HAT Zinc finger BED domain-containing protein DAYSLEEPER in Arabidopsis thaliana

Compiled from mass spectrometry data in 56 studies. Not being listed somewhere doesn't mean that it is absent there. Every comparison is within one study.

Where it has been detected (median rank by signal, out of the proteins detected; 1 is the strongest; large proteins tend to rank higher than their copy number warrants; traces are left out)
seed [#610 of 4400 (2 studies, 560 to 660)]
dry seed [#660 of 2800 (1 study)]
root [#1200 of 5700 (6 studies, 570 to 2200)]
leaf trichomes [#480 of 940 (1 study)]
cultured cells [#940 of 3500 (3 studies, 620 to 1300)]
shoot [#1300 of 4400 (5 studies, 720 to 2900)]
cell suspension culture [#1400 of 4800 (1 study)]
seedling [#1500 of 4800 (14 studies, middle half 1200 to 1700)]
leaf epidermis [#1500 of 3700 (1 study)]
whole plant [#1900 of 4600 (5 studies, 1100 to 2900)]
mature pollen [#1800 of 3700 (1 study)]
leaf [#1600 of 2900 (10 studies, middle half 1300 to 1800)]
rosette [#1500 of 2500 (3 studies, 920 to 2200)]
leaf epidermis (Arabidopsis thaliana with Fusarium graminearum) [#1900 of 3600 (1 study)]

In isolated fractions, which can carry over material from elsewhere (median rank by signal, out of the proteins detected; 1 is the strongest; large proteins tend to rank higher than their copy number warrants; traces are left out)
leaf nuclei, nuclear extract [#180 of 1600 (1 study)]
inflorescence, nuclei-enriched extract [#280 of 3200 (1 study)]
seed, monosomes [#630 of 6300 (1 study)]
seed, polysomes [#950 of 5300 (1 study)]

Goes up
leaves of 28-day-old Arabidopsis thaliana plants | pNHP1 line vs wild type | 2.2x (n=3)
leaves of 28-day-old Arabidopsis thaliana plants | pNHP2 line vs wild type | 2.1x (n=3)
Arabidopsis thaliana Col-0 plants | carbon starvation vs control with carbon | 2.3x (n=4)
Arabidopsis thaliana plants | carbon starvation vs control with carbon, in atg5 knockout | 2x (n=4)
Arabidopsis thaliana plants | carbon starvation vs control with carbon, in atg7 knockout | 1.6x (n=4)
Arabidopsis thaliana plants | carbon starvation vs control with carbon, in atg8 nine-gene mutant | 1.9x (n=4)

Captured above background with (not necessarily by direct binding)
anti-GFP pull-downs from nuclei-enriched extracts of leaves of transgenic Arabidopsis thaliana plants | TRB1-GFP pull-down vs EDS1-GFP background control | 3.7x (n=3)
anti-GFP pull-downs from nuclei-enriched extracts of leaves of transgenic Arabidopsis thaliana plants | TRB3-GFP pull-down vs EDS1-GFP background control | 3.7x (n=3)
streptavidin pull-downs from biotin-treated 7-day-old Arabidopsis thaliana seedlings | GBPL3-TurboID-3HA pull-down vs wild-type control pull-down | 3x (n=2)
anti-FLAG immunoprecipitates from crosslinked nuclei of Arabidopsis thaliana seedlings | VRN1-FLAG line #37 IP vs IP in wild type without the transgene | 2.8x (n=2)
anti-GFP pull-downs from three-week-old Arabidopsis thaliana plants | SWP73B-YFP pull-down vs YFP-only control | quantified only in SWP73B bait (n=6)
anti-GFP pull-downs from three-week-old Arabidopsis thaliana plants | SWI3D-YFP pull-down vs YFP-only control | quantified only in SWI3D bait (n=3)
GFP-trap pull-downs from nuclei of Arabidopsis thaliana shoot tissue | AP1 pull-down vs YFP alone | 3.1x (n=3)
GFP-trap pull-downs from nuclei of Arabidopsis thaliana shoot tissue | CHR4 pull-down vs YFP alone | 5x (n=3)